## Protein content of the mouse left ventricle on a standard chow diet [1-267 of 4816]

Left ventricles were taken from adult mice fed a standard chow diet. These mice are the healthy reference for a model of heart failure with preserved ejection fraction, which combines a high-fat diet, the nitric oxide synthase inhibitor L-NAME and chronic hypoxia. The tissue was snap-frozen and measured whole by label-free data-independent proteomics.

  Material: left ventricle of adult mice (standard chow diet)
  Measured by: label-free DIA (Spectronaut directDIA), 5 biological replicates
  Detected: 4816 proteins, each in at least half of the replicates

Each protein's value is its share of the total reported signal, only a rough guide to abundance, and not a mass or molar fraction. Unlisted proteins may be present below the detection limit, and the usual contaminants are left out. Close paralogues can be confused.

Actc1: 5.3%; Myl3: 3.8%; Myh7: 3.6%; Atp5f1b: 2.7%; Atp5f1a: 2.6%; Myl2: 2.6%; Myh6: 2.5%; Tpm1: 2.1%; Hbb-bs: 2.1%; Mtco2: 1.6%; Slc25a4: 1.5%; Ckmt2: 1.2%; Slc25a5: 1.2%; Mdh2: 1.2%; Alb: 1.1%; Hba: 1.1%; Fabp3: 1%; Aco2: 0.97%; Mb: 0.95%; Tnni3: 0.9%; Slc25a3: 0.9%; Tnnt2: 0.89%; Idh2: 0.85%; Hadhb: 0.85%.
Cox5a: 0.83%; Cox4i1: 0.83%; Acaa2: 0.76%; Gapdh: 0.76%; Mdh1: 0.75%; Acadl: 0.71%; Atp5mf: 0.71%; Tnnc1: 0.71%; Ckm: 0.71%; H2ac4/H2ac6/H2ac7/…: 0.67%; Mybpc3: 0.64%; Got2: 0.61%; Atp5pd: 0.6%; Atp5po: 0.59%; Cox5b: 0.57%; Cox6b1: 0.57%; Atp2a2: 0.56%; Etfb: 0.52%; Cycs: 0.5%; Uqcrc2: 0.5%; Uqcrfs1: 0.49%; Uqcrc1: 0.49%; Etfa: 0.48%; Hba-a1: 0.45%.
Aldoa: 0.45%; Cs: 0.45%; Cox6c: 0.44%; H2bc7/H2bc9/H2bc4: 0.44%; Ndufa4: 0.44%; Acadm: 0.43%; Hadha: 0.4%; Actn2: 0.4%; Cox7a1: 0.38%; Myl1: 0.37%; Eci1: 0.36%; Hadh: 0.32%; Des: 0.32%; Cyc1: 0.31%; Got1: 0.31%; Dlat: 0.3%; Cryab: 0.3%; Uqcrb: 0.29%; Atp5pb: 0.29%; Myh13: 0.28%; Atp2a3: 0.28%; Decr1: 0.28%; Atp5f1d: 0.28%; Vdac1: 0.27%.
Uqcrh: 0.27%; Idh3a: 0.27%; Prdx5: 0.26%; Ndufs3: 0.26%; Atp5pf: 0.25%; Ckmt1: 0.25%; Sdha: 0.24%; Sod2: 0.24%; Ndufv2: 0.24%; Pdha1: 0.24%; Sdhb: 0.24%; Idh1: 0.23%; Atp5me: 0.22%; Ldhb: 0.22%; Uqcrq: 0.22%; Srl: 0.22%; Pkm: 0.22%; Acadvl: 0.22%; Eno3: 0.21%; Eno1: 0.21%; Ogdh: 0.2%; Acsl1: 0.2%; Dlst: 0.19%; Acat1: 0.19%.
Tufm: 0.19%; Ndufs1: 0.19%; Hspa8: 0.19%; Fh: 0.18%; Tpi1: 0.18%; Pdhb: 0.18%; Csl: 0.17%; Ndufa10: 0.17%; Ndufa2: 0.17%; Ldb3: 0.17%; Ndufa8: 0.17%; Actb: 0.17%; Vdac2: 0.17%; Pgam2: 0.17%; Myh15: 0.17%; Dld: 0.17%; Hspd1: 0.17%; Tubb4b: 0.16%; H1-3: 0.16%; Pgk1: 0.16%; Ndufb11: 0.16%; Etfdh: 0.16%; Atp5mg: 0.16%; Sucla2: 0.16%.
Sod1: 0.16%; Atp5f1c: 0.16%; Actn4: 0.15%; Vim: 0.15%; Ndufb10: 0.15%; Ndufs4: 0.15%; Ndufab1: 0.14%; Suclg1: 0.14%; Nipsnap2: 0.14%; Ndufv1: 0.14%; Ndufa7: 0.14%; H4c1: 0.14%; Casq2: 0.14%; Hspa9: 0.14%; Prdx3: 0.14%; Pygm: 0.14%; Acta1: 0.14%; Ndufs6: 0.13%; Ndufb4: 0.13%; Pebp1: 0.13%; Col1a1: 0.13%; Immt: 0.13%; Fabp4: 0.13%; Cox7c: 0.13%.
Gatd3: 0.13%; Ndufb3: 0.13%; Ttn: 0.12%; Csrp3: 0.12%; Ndufb8: 0.12%; Ndufc2: 0.12%; Idh3b: 0.12%; Ak1: 0.12%; Acads: 0.12%; H3-5/H3-3a: 0.11%; Akr1b1: 0.11%; Ndufb6: 0.11%; Pdlim5: 0.11%; Echs1: 0.11%; Ndufs8: 0.11%; Cox7a2: 0.1%; Cpt1b: 0.1%; Hspe1: 0.1%; Ndufb5: 0.1%; Atp1b1: 0.1%; Tuba4a: 0.1%; Col1a2: 0.1%; Eef1a2: 0.099%; Ndufa9: 0.098%.
Ndufs7: 0.097%; Nme1: 0.093%; Vdac3: 0.091%; H1-4: 0.088%; Ndufb1: 0.087%; Mpc2: 0.085%; Ndufs5: 0.084%; Myom2: 0.084%; Gstm7: 0.083%; Slc25a11: 0.082%; Ech1: 0.078%; Atp5mk: 0.077%; Rps27a: 0.077%; Cd36: 0.077%; Hsp90ab1: 0.076%; Ahnak: 0.073%; Mtatp8: 0.073%; Crip2: 0.072%; Aldh2: 0.072%; S100a1: 0.072%; Gpi: 0.07%; Ndufa12: 0.07%; Ndrg2: 0.068%; Atp5mc3/Atp5mc1: 0.068%.
Ppia: 0.067%; Trap1: 0.066%; Cisd1: 0.066%; Psmd4: 0.065%; Ndufa3: 0.063%; Apoo: 0.063%; Oxct1: 0.062%; Ndufb7: 0.06%; Uqcr10: 0.06%; Macrod1: 0.059%; Myoz2: 0.057%; Pygb: 0.057%; Park7: 0.056%; Ldha: 0.054%; Chchd3: 0.053%; Ndufa6: 0.052%; Ndufv3: 0.052%; Ndufb2: 0.051%; Slc25a12: 0.051%; Cox6a2: 0.051%; Gstm1: 0.05%; Col2a1: 0.05%; Fth1: 0.05%; Atp1a2: 0.05%.
Myl6: 0.049%; Bsg: 0.049%; Hsd17b10: 0.048%; Cox7b: 0.048%; Atp1a1: 0.047%; Nme2: 0.046%; Ndufb9: 0.046%; Anxa6: 0.046%; Xirp2: 0.046%; Hspb6: 0.045%; Txn: 0.044%; Cox6b2: 0.044%; Myom1: 0.043%; Prdx6: 0.042%; Crat: 0.042%; Sdhc: 0.042%; Slc25a20: 0.042%; Dbi: 0.042%; Ndufa13: 0.041%; Lgals1: 0.041%; Trim72: 0.041%; Gstp1: 0.04%; Ndufs2: 0.04%; Mpc1: 0.039%.
Aldh6a1: 0.038%; Ywhaz: 0.038%; Phb1: 0.037%; Cpt2: 0.037%; Idh3g: 0.036%; Apoa1: 0.036%; H1-2: 0.036%; Atp5f1e: 0.035%; Nebl: 0.035%; Bcat2: 0.035%; Hspb1: 0.034%; C1qbp: 0.034%; Rdx: 0.033%; Mtnd4: 0.033%; Ivd: 0.033%; Col4a2: 0.032%; Hspa5: 0.032%; Ndufa5: 0.031%; H1-5: 0.031%; Cav1: 0.031%; Nup188: 0.031%; Ddt: 0.03%; Reep5: 0.03%; Cavin1: 0.03%.
Lamc1: 0.03%; Timm13: 0.03%; Psap: 0.029%.

Sarcomeric proteins (cardiac actin, ventricular myosin light chains, cardiac myosin heavy chains, tropomyosin, troponins) lead the list, followed by ATP synthase, respiratory chain subunits and fatty acid oxidation enzymes, as expected for an oxidative working muscle. Hemoglobin and albumin come from blood held in the tissue. Cardiac myosin heavy chain isoforms share many peptides, so the split between Myh6 and Myh7 is uncertain.